== Vibrio parahaemolyticus DNA-directed RNA polymerase subunit beta (rpoB) ==

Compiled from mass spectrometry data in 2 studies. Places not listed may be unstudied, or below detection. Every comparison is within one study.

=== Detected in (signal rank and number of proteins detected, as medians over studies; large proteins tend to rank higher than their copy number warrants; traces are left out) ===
• cultured cells | no. 10 of 2200 (1 study)
• biofilm | no. 29 of 1600 (1 study)

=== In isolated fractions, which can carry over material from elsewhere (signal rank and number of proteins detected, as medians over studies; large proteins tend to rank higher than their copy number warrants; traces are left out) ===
• cultured cells, culture medium | no. 130 of 790 (1 study)

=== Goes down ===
• Δhcp2 (inactive T6SS2) vs hcp2 intact, both Δhcp1, in culture medium of Vibrio parahaemolyticus RIMD 2210633 Δhcp1 expressing TfoX, grown in LB with arabinose: 2.5-fold (n=3)